== Pseudomonas aeruginosa PA0461 Phospholipid/glycerol acyltransferase domain-containing protein ==

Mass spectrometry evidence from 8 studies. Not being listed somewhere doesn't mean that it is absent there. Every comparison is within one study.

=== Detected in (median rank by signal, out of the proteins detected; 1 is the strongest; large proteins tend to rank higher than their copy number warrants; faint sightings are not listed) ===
cultured cells (Pseudomonas aeruginosa with Pseudomonas phage WCHPA-P1) | rank 840 of 3400 (1 study)
cultured cells | rank 1900 of 3800 (5 studies, 1200 to 2200)

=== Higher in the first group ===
carbenicillin (4 h) vs untreated 4 h control — Pseudomonas aeruginosa clinical isolate LESB58 grown in cation-adjusted Mueller-Hinton broth — 7.7× (n=4)
oxaborole-resistant mutant 11 vs wild type — Pseudomonas aeruginosa cultured in LB medium to early stationary phase — 2.1× (n=4)